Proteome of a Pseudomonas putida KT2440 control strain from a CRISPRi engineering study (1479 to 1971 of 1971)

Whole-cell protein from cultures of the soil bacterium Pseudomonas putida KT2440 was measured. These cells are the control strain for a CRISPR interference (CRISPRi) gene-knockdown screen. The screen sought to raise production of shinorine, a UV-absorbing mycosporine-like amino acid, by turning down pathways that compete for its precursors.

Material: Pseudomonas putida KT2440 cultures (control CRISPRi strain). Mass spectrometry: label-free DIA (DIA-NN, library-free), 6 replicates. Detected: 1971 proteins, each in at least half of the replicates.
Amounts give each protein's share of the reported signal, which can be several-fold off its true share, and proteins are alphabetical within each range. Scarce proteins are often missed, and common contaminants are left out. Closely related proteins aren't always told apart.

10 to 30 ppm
gene_name	name
aceK	Isocitrate dehydrogenase kinase/phosphatase
acoB	2-oxoisovalerate dehydrogenase subunit beta
actP-I	Cation/acetate symporter ActP
alr	Broad specificity amino-acid racemase
anmK	Anhydro-N-acetylmuramic acid kinase
aotP	Arginine/ornithine transport ATP-binding protein AotP
aphA	Acetylpolyamine aminohydrolase
arcD	
birA	Bifunctional ligase/repressor BirA
bkdR	Bkd operon transcriptional regulator
braE	
catA	
cdsA	Phosphatidate cytidylyltransferase
cigR	Integral membrane protein
cobI	Precorrin-2 C(20)-methyltransferase
cobJ	Precorrin-3B C17-methyltransferase
crp	DNA-binding transcriptional dual regulator
cumA	Multicopper oxidase
cycA	D-alanine, beta-alanine, D-serine, glycine permease
cysZ	Sulfate transporter CysZ
degS	Quality control serine endoprotease DegS
dgt	Deoxyguanosinetriphosphate triphosphohydrolase-like protein
dpkA	Delta(1)-pyrroline-2-carboxylate/Delta(1)-piperideine-2-carboxylate reductase
fau	5-formyltetrahydrofolate cyclo-ligase
fliL	Flagellar protein FliL
fpr-II	ferredoxin--NADP(+) reductase
fruA	protein-N(pi)-phosphohistidine--D-fructose phosphotransferase
galE	UDP-glucose 4-epimerase
gatC	Aspartyl/glutamyl-tRNA(Asn/Gln) amidotransferase subunit C
gcvH1	Glycine cleavage system H protein 1
hemA	Glutamyl-tRNA reductase
hmgR	Hmg transcriptional repressor
hslR	Heat shock protein 15
htrB	Lipid A biosynthesis acyltransferase
hutH	Histidine ammonia-lyase
ihfB	Integration host factor subunit beta
iscA	Iron-binding protein IscA
ispA	Farnesyl diphosphate synthase
kdpE	Two-component system DNA-binding response activator KdpE
kinB	histidine kinase
lexA1	LexA repressor 1
lolA	Outer-membrane lipoprotein carrier protein
metQ	Methionine ABC transporter, periplasmic binding protein
mexT	Transcriptional regulator MexT
moaC	Cyclic pyranopterin monophosphate synthase
mtnA	Methylthioribose-1-phosphate isomerase
mucA	Sigma factor AlgU negative regulatory protein
mutL	DNA mismatch repair protein MutL
mutM	Formamidopyrimidine-DNA glycosylase
nadA	Quinolinate synthase
nadC	Probable nicotinate-nucleotide pyrophosphorylase [carboxylating]
nhaB	Na(+)/H(+) antiporter NhaB
nhaP2	K(+)/H(+) antiporter NhaP2
nicR	HTH-type transcriptional repressor NicR
nlpD	
paaX	DNA-binding transcriptional repressor PaaX(Phenylacetyl-CoA)
pcaI	3-oxoadipate CoA-transferase
pduO	Corrinoid adenosyltransferase
pdxA	4-hydroxythreonine-4-phosphate dehydrogenase
pet	Aminopyrimidine aminohydrolase
phaG	(R)-3-hydroxydecanoyl-ACP:CoA transacylase
plsB	Glycerol-3-phosphate acyltransferase
pncB	Nicotinate phosphoribosyltransferase
ppiA	Peptidyl-prolyl cis-trans isomerase
PP_0026	Cobalt/cadmium/zinc exporter
PP_0094	5'-nucleotidase
PP_0120	High-affinity zinc uptake system protein ZnuA
PP_0142	ABC transporter, permease protein
PP_0178	Efflux pump
PP_0262	Thioesterase putative domain-containing protein
PP_0308	Dipeptidase
PP_0357	Glycine cleavage system transcriptional repressor
PP_0430	Uncharacterized protein
PP_0577	DUF4136 domain-containing protein
PP_0628	DUF1780 domain-containing protein
PP_0777	Glutathione peroxidase
PP_0790	Inner membrane protein AmpE
PP_0797	DUF2383 domain-containing protein
PP_0802	Chemotaxis protein
PP_0891	Lipid/polyisoprenoid-binding YceI-like domain-containing protein
PP_0938	YhdP central domain-containing protein
PP_1013	histidine kinase
PP_1056	Iron-chelator utilization protein
PP_1057	Transcriptional regulator, PadR family
PP_1087	Outer membrane protein, OmpA family
PP_1214	Probable transcriptional regulatory protein PP_1214
PP_1269	Universal stress protein family
PP_1348	8-oxo-dGTP diphosphatase
PP_1350	histidine kinase
PP_1359	Membrane protein FxsA
PP_1442	Proteinase inhibitor I42 chagasin domain-containing protein
PP_1459	CBS domain protein
PP_1492	Chemotaxis protein CheA
PP_1503	DUF4398 domain-containing protein
PP_1517	RND efflux transporter
PP_1737	ABC transporter
PP_1795	Uncharacterized protein
PP_1843	Mg2+/Co2+ transporter
PP_1849	Uncharacterized protein
PP_1934	Uncharacterized protein
PP_1970	Lipoprotein
PP_2005	CN hydrolase domain-containing protein
PP_2010	Cytochrome b561
PP_2052	Bifunctional enzyme: sugar-phosphatase/mannitol-1-phosphate 5-dehydrogenase
PP_2059	UPF0337 protein PP_2059
PP_2094	Nitrate-binding protein NasS
PP_2103	Uncharacterized protein
PP_2153	PilZ domain-containing protein
PP_2161	Chromosome partitioning protein ParA
PP_2232	XRE family transcriptional regulator
PP_2233	Hydrolase, isochorismatase family
PP_2247	Endoribonuclease
PP_2258	Sensory box protein
PP_2308	Acyl-CoA thioesterase II
PP_2325	2-dehydropantoate 2-reductase
PP_2326	Universal stress protein
PP_2332	Retropepsin-like aspartic endopeptidase domain-containing protein
PP_2354	histidine kinase
PP_2422	Carboxymuconolactone decarboxylase-like domain-containing protein
PP_2436	Transcriptional regulator, LysR family
PP_2474	Glutathione S-transferase family protein
PP_2505	GAF domain/GGDEF domain protein
PP_2507	Oxidoreductase, short-chain dehydrogenase/reductase family
PP_2533	D-isomer specific 2-hydroxyacid dehydrogenase family protein
PP_2542	Transcriptional regulator, GntR family
PP_2573	VOC domain-containing protein
PP_2575	Uncharacterized protein
PP_2745	Universal stress protein family
PP_2770	Leucine-binding protein domain-containing protein
PP_2806	Transcriptional regulator, TetR family
PP_2865	Transcriptional regulator, LysR family
PP_2892	Translocation and assembly module subunit TamA
PP_2906	histidine kinase
PP_2944	histidine kinase
PP_2951	Transcriptional regulator, TetR family
PP_3088	ImpA N-terminal domain-containing protein
PP_3092	Type IV / VI secretion system DotU domain-containing protein
PP_3125	Transcriptional regulator (Cro/CI family)
PP_3130	Uncharacterized protein
PP_3134	Transferase
PP_3150	Uncharacterized protein
PP_3186	Aminopyrimidine aminohydrolase
PP_3192	YheO domain-containing protein
PP_3290	Universal stress protein family
PP_3291	Metallo-beta-lactamase family protein
PP_3364	histidine kinase
PP_3406	Acetyltransferase, GNAT family
PP_3415	Transcriptional regulator, LacI family
PP_3420	histidine kinase
PP_3435	cyclic-guanylate-specific phosphodiesterase
PP_3444	Glyoxalase family protein
PP_3445	DUF1173 domain-containing protein
PP_3506	Magnesium chelatase, subunit ChII
PP_3509	Bleomycin resistance protein
PP_3546	histidine kinase
PP_3558	Amino acid transporter, periplasmic amino acid-binding protein
PP_3669	Transcriptional regulator, LysR family
PP_3738	Transcriptional regulator VanR
PP_3758	histidine kinase
PP_3767	Uncharacterized protein
PP_3925	Aminoglycoside phosphotransferase domain-containing protein
PP_3926	Short-chain dehydrogenase
PP_4197	Transcriptional regulator, GntR family
PP_4200	Solute-binding protein family 3/N-terminal domain-containing protein
PP_4249	KANL3/Tex30 alpha/beta hydrolase-like domain-containing protein
PP_4261	Cation-transporting P-type ATPase
PP_4289	Cytochrome c domain-containing protein
PP_4306	S-adenosylmethionine-dependent methyltransferase domain-containing protein
PP_4308	Transcriptional regulator, AsnC family
PP_4311	D-amino acid dehydrogenase 2 small subunit
PP_4345	Transcriptional regulator, GntR family
PP_4523	Agmatinase
PP_4542	ABC transporter, ATP-binding protein/permease protein
PP_4554	Activator of Hsp90 ATPase homologue 1/2-like C-terminal domain-containing protein
PP_4560	Ribonuclease BN
PP_4601	Transcriptional regulator, LysR family
PP_4602	Transcriptional regulator, AraC family
PP_4643	Xanthine/uracil permease family protein
PP_4652	Membrane protein
PP_4849	DnaK protein
PP_4881	Iron ABC transporter, periplasmic iron-binding protein
PP_4932	D-arabinose 1-dehydrogenase
PP_4969	DUF1090 domain-containing protein
PP_4987	Chemotaxis protein
PP_4988	Chemotaxis protein CheA
PP_4994	TonB C-terminal domain-containing protein
PP_5034	Uncharacterized 21.2 kDa protein in hutC 3'region
PP_5070	ParA family protein
PP_5113	Predicted Zn-dependent peptidases
PP_5114	Ribosomal RNA small subunit methyltransferase D
PP_5126	HDOD domain-containing protein
PP_5133	DUF2868 domain-containing protein
PP_5152	SdiA-regulated domain-containing protein
PP_5164	Penicillin amidase family protein
PP_5198	Tetrameric acyl-CoA thioesterase
PP_5212	Oxidoreductase, iron-sulfur-binding
PP_5259	HTH-type transcriptional regulator TrpI
PP_5293	Orotate phosphoribosyltransferase
PP_5319	Lipoprotein
PP_5345	Acetyltransferase, GNAT family
PP_5389	Isoprenylcysteine carboxyl methyltransferase
PP_5400	IrrE N-terminal-like domain-containing protein
pstB2	Phosphate import ATP-binding protein PstB 2
pucM	5-hydroxyisourate hydrolase
puuA-II	Glutamate-putrescine ligase
pxpA2	5-oxoprolinase subunit A 2
queC	7-cyano-7-deazaguanine synthase
radA	DNA repair protein RadA
rbsD	D-ribose pyranase
rbsR	DNA-binding transcriptional repressor
ribC	Riboflavin synthase
ridA	Aminoacrylate/iminopropionate hydrolase/deaminase
rlmM	Ribosomal RNA large subunit methyltransferase M
rlmN	Dual-specificity RNA methyltransferase RlmN
rmlC	
rnhA	Ribonuclease HI
rsmB	Ribosomal RNA small subunit methyltransferase B
rsmE	Ribosomal RNA small subunit methyltransferase E
rubB	
ruvB	Holliday junction branch migration complex subunit RuvB
sctS	Sulfur compound ABC transporter-permease subunit
sspB	ClpXP protease specificity-enhancing factor
ssuD	Alkanesulfonate monooxygenase
tolA	Colicin S4 and filamentous phage transport system
tsaB	tRNA threonylcarbamoyladenosine biosynthesis protein TsaB
ttcA	tRNA-cytidine(32) 2-sulfurtransferase
uhpA	DNA-binding response regulator UhpA
urtB	Urea ABC transporter
urtE	Urea ABC transporter, ATP-binding protein
waaC	Lipopolysaccharide heptosyltransferase 1
waaG	Lipopolysaccharide glucosyltransferase I
wspC	Probable biofilm formation methyltransferase WspC
xseA	Exodeoxyribonuclease 7 large subunit
yajO	2-carboxybenzaldehyde reductase
ybeY	Endoribonuclease YbeY
ybgJ	Allophanate hydrolase subunit
yceG	Endolytic murein transglycosylase
ycfH	tRNA D-aminoacylase
ydiU	Protein nucleotidyltransferase YdiU
yejA	Microcin C transporter-periplasmic binding protein
yfbS	Transporter
yggW	Heme chaperone HemW
yhjG	Uncharacterized protein YhjG
yqeF	Acetyl-CoA acetyltransferase
yqhD	Alcohol dehydrogenase, NAD(P)-dependent

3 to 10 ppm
gene	protein
anr	
aroQ1	3-dehydroquinate dehydratase 1
atoB	3-oxoadipate CoA-transferase
bioH	Pimeloyl-[acp] methyl ester esterase
cadA-III	P-type Zn(2+) transporter
cmoA	Carboxy-S-adenosyl-L-methionine synthase
cmoM	tRNA 5-carboxymethoxyuridine methyltransferase
cobL	Precorrin-6Y C(5,15)-methyltransferase
copB	
davB	Tryptophan 2-monooxygenase
dinG	ATP-dependent DNA helicase DinG
dkgB	2,5-diketo-D-gluconate reductase
dppF	ABC-type dipeptide transporter
dusA	tRNA-dihydrouridine(20/20a) synthase
emrA	Multidrug efflux transport system-membrane fusion protein
flgF	Flagellar basal-body rod protein FlgF
fliS	Flagellar secretion chaperone FliS
folC	Dihydrofolate synthase/folylpolyglutamate synthase
ftsK	DNA translocase FtsK
gacS	histidine kinase
gcdH	glutaryl-CoA dehydrogenase (ETF)
ggt	Glutathione hydrolase proenzyme
glnQ	Glutamine transport ATP-binding protein GlnQ
gqr	Glutathionyl-hydroquinone reductase
holA	DNA polymerase III subunit delta
hutF	Formimidoylglutamate deiminase
iorA-II	Isoquinoline 1-oxidoreductase subunit alpha
ispF	2-C-methyl-D-erythritol 2,4-cyclodiphosphate synthase
kdpD	histidine kinase
kup	Probable potassium transport system protein Kup
lipA	Lipoyl synthase
metI	Methionine ABC transporter, permease protein
mltF	Membrane-bound lytic murein transglycosylase F
mnaT	L-methionine sulfoximine/L-methionine sulfone acetyltransferase
mnmC	tRNA 5-methylaminomethyl-2-thiouridine biosynthesis bifunctional protein MnmC
mscMB	Mechanosensing system component YbdG
murU	N-acetylmuramate alpha-1-phosphate uridylyltransferase
nudJ	Phosphatase NudJ
oprD	Basic-amino-acid specific porin OprD
oprG	Outer membrane protein OprG
osmC	Stress-induced peroxiredoxin, lipoyl-dependent peroxidase
pbpG	Periplasmic murein D-alanyl-D-alanine endopeptidase
pcaC	4-carboxymuconolactone decarboxylase
pcaH	Protocatechuate 3,4-dioxygenase beta chain
pdhR	Pyruvate dehydrogenase complex repressor
phaD	
pilI	Protein PilI
pobA	4-hydroxybenzoate 3-monooxygenase
potF-IV	Putrescine-binding periplasmic protein
potI	
PP_0085	DUF883 domain-containing protein
PP_0141	ABC transporter, ATP-binding protein
PP_0144	Metalloprotease, insulinase family
PP_0159	CoA-transferase family III
PP_0274	Transcriptional regulator containing HTH domain
PP_0285	Probable Fe(2+)-trafficking protein
PP_0353	Exonuclease
PP_0375	Prolyl oligopeptidase family protein
PP_0416	Phosphoglycolate phosphatase
PP_0426	DUF2157 domain-containing protein
PP_0544	Ethanolamine transporter
PP_0580	MaoC domain protein
PP_0620	GntR family transcriptional regulator
PP_0678	Uncharacterized protein
PP_0696	Energy transducer TonB
PP_0772	Metallo-beta-lactamase family protein
PP_0887	histidine kinase
PP_1067	C4-dicarboxylate transport sensor protein DctB
PP_1120	Uncharacterized protein
PP_1126	Hydrolase
PP_1135	Uncharacterized protein
PP_1154	Sensory box protein
PP_1198	Transcriptional regulator, Cro/CI family (HigA antitoxin like)
PP_1207	HIT domain-containing protein
PP_1209	Cold-shock protein
PP_1235	thioredoxin-dependent peroxiredoxin
PP_1270	Transcriptional regulator, LysR family
PP_1356	Methylated-DNA-[protein]-cysteine S-methyltransferase DNA binding domain-containing protein
PP_1363	Tetratricopeptide repeat protein
PP_1467	NhaP-type Na+(K+)/H+ antiporter
PP_1491	Chemotaxis protein CheW
PP_1498	Lipoprotein
PP_1516	RND membrane fusion protein
PP_1585	Antidote protein
PP_1647	DUF306 domain-containing protein
PP_1700	Acyltransferase
PP_1716	Transcriptional regulator, Cro/CI family
PP_1775	Metallo-beta-lactamase family protein
PP_1789	phosphoglycolate phosphatase
PP_1824	Smr domain protein
PP_1832	Oxidase
PP_1878	Uncharacterized protein
PP_1927	NADPH-dependent FMN reductase ArsH
PP_1928	Arsenate reductase
PP_1987	Methlytransferase, UbiE/COQ5 family
PP_2018	BNR domain protein
PP_2019	Multidrug efflux transporter, RND family
PP_2119	ABC efflux transporter, permease/ATP-binding protein
PP_2130	Soluble lytic transglycosylase
PP_2182	ProQ/FinO domain-containing protein
PP_2190	Uncharacterized protein
PP_2320	L,D-TPase catalytic domain-containing protein
PP_2343	Zeta toxin domain-containing protein
PP_2347	DNA-binding response regulator
PP_2348	histidine kinase
PP_2359	Type 1 pili subunit CsuA/B protein
PP_2380	Transporter
PP_2437	Acyl-CoA dehydrogenase
PP_2447	Peptidase C39 family protein
PP_2484	Transcriptional regulator, ArsR family
PP_2486	NADH-dependent flavin oxidoreductase, Oye family
PP_2501	Phage integrase
PP_2538	Uncharacterized protein
PP_2569	Metabolite MFS transporter, MHS family
PP_2572	Uncharacterized protein
PP_2884	XRE family transcriptional regulator
PP_3020	Serine/threonine protein phosphatase
PP_3024	ATP-binding protein
PP_3087	UvrABC system protein A
PP_3104	Uncharacterized protein
PP_3171	Luciferase-like monooxygenase
PP_3212	Rieske 2Fe-2S family protein
PP_3227	Transcriptional regulator, LysR family
PP_3236	Lipoprotein OprI
PP_3237	Universal stress protein family
PP_3300	Transcriptional regulator, tetR family
PP_3402	DUF1652 domain-containing protein
PP_3421	histidine kinase
PP_3428	Uncharacterized protein
PP_3534	Transcriptional regulator, LysR family
PP_3536	Uncharacterized protein
PP_3550	Transcriptional regulator EmrR
PP_3651	histidine kinase
PP_3681	DNA 3'-5' helicase
PP_3694	Restriction endonuclease type IV Mrr domain-containing protein
PP_3704	Uncharacterized protein
PP_3835	histidine kinase
PP_3924	SCP2 domain-containing protein
PP_3954	C4-dicarboxylate ABC transporter
PP_4146	Peptide ABC transporter, periplamic peptide-binding protein
PP_4148	Inner membrane ABC transporter permease protein YejB
PP_4173	Sensory/regulatory protein RpfC
PP_4232	Cytochrome c family protein
PP_4313	Peptidyl-prolyl cis-trans isomerase
PP_4331	Chemotaxis protein
PP_4396	Flagellar biosynthesis protein FlgN
PP_4429	Transcriptional regulator, GntR family
PP_4508	Transcriptional regulator, AraC family
PP_4551	Hydrolase, alpha/beta fold family
PP_4575	Urea amidolyase-related protein
PP_4586	M61 glycyl aminopeptidase
PP_4695	histidine kinase
PP_4707	OsmY-related protein
PP_4765	NAD(FAD)-utilizing dehydrogenase
PP_4769	NYN domain-containing protein
PP_4814	ATP-dependent protease La domain protein
PP_4824	histidine kinase
PP_4851	Phosphate starvation-inducible protein, PSIF
PP_4916	Esterase
PP_4941	Uncharacterized protein
PP_4942	GNAT family N-acetyltransferase
PP_5002	Gamma-butyrobetaine hydroxylase-like N-terminal domain-containing protein
PP_5043	PhoPQ-activated pathogenicity-related protein
PP_5059	Divergent polysaccharide deacetylase family protein
PP_5122	Oxidoreductase, GMC family
PP_5210	Alcohol dehydrogenase, zinc-containing
PP_5252	Amidohydrolase 3 domain-containing protein
PP_5300	Transcriptional regulator, LysR family
pqqB	Coenzyme PQQ synthesis protein B
priA	Replication restart protein PriA
pstS	
recB	RecBCD enzyme subunit RecB
recC	RecBCD enzyme subunit RecC
recQ	DNA helicase RecQ
rlmD	23S rRNA (uracil(1939)-C(5))-methyltransferase RlmD
rnk	Regulator of nucleotide diphosphokinase
rsmJ	Ribosomal RNA small subunit methyltransferase J
sctC	Sulfur compound ABC transporter-ATP-binding subunit
sdhE	FAD assembly factor SdhE
tcdA	tRNA threonylcarbamoyladenosine dehydratase
tctD	Transcriptional regulatory protein tctD
tdcG-III	L-serine dehydratase
ttgR	Probable HTH-type transcriptional regulator TtgR
uppS	Ditrans,polycis-undecaprenyl-diphosphate synthase ((2E,6E)-farnesyl-diphosphate specific)
urtD	Urea ABC transporter, ATP-binding protein
uvrC	UvrABC system protein C
wbpV	UDP-sugar epimerase
ybaO	LRP-like transcriptional regulator
yfgD	Arsenate reductase
yhhJ	Translation related protein
yhiN	Oxidoreductase with FAD/NAD(P)-binding domain
yjbB	Na+/Pi-cotransporter

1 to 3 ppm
gene_name	protein
aat	Leucyl/phenylalanyl-tRNA--protein transferase
allA	Ureidoglycolate lyase
atnUDX	NUDIX hydrolase
atoA	3-oxoadipate CoA-transferase
cysQ	3'(2'),5'-bisphosphate nucleotidase CysQ
erpA	Iron-sulfur cluster insertion protein ErpA
fdhA	Formaldehyde dehydrogenase
fliF	Flagellar M-ring protein
ftsI	Peptidoglycan D,D-transpeptidase FtsI
mgtC	Protein MgtC
nadD	Probable nicotinate-nucleotide adenylyltransferase
nfnB	6,7-dihydropteridine reductase
nfrB	Bacteriophage N4 receptor, inner membrane subunit
phoR	Phosphate regulon sensor protein PhoR
PP_0637	Transposase
PP_0870	Glycine betaine/carnitine/choline ABC transporter, periplasmic binding protein
PP_0906	Multidrug efflux RND transporter
PP_0907	RND efflux membrane fusion protein-related protein
PP_0983	LPS export ABC transporter permease LptG
PP_0997	HTH-type transcriptional regulatory protein TyrR
PP_1128	OmpA family protein
PP_1268	HtrA suppressor protein sohA
PP_1395	Transcriptional regulator, AraC family
PP_1728	Mechanosensitive ion channel protein
PP_1759	DSBA-like thioredoxin domain-containing protein
PP_1863	Transcriptional regulator, LysR family
PP_1892	Dehydrogenase
PP_2016	DUF2797 domain-containing protein
PP_2140	PasA protein
PP_2197	Lipoprotein
PP_2201	Hydrolase, alpha/beta fold family
PP_2330	ATP-grasp domain-containing protein
PP_2478	Isoquinoline 1-oxidoreductase, beta subunit
PP_2552	DOPA decarboxylase
PP_2628	Uncharacterized ABC transporter ATP-binding protein HI_1051
PP_3170	Transcriptional regulator, LysR family
PP_3292	Uncharacterized protein
PP_3366	Transcriptional regulator, LysR family
PP_3419	Sigma-54 dependent transcriptional regulator/response regulator
PP_3960	Transcriptional regulator, TetR family
PP_3968	histidine kinase
PP_4293	Nucleoside-specific outer membrane channel protein Tsx
PP_5202	Cell division protein ZapA
rbsC	D-ribose ABC transporter-permease subunit
rnz	Ribonuclease Z
smc	Chromosome partition protein Smc
xenB	Xenobiotic reductase B
yegH	Transporter

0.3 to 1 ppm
gene	description
cobN	Cobaltochelatase subunit CobN
flgE	Flagellar hook protein FlgE
hglS	2-oxoadipate dioxygenase/decarboxylase
oprC	Outer membrane copper receptor OprC
PP_2927	Uncharacterized protein
PP_3231	Uncharacterized protein
PP_3950	Methyl-accepting chemotaxis transducer
PP_4377	Flagellin FlaG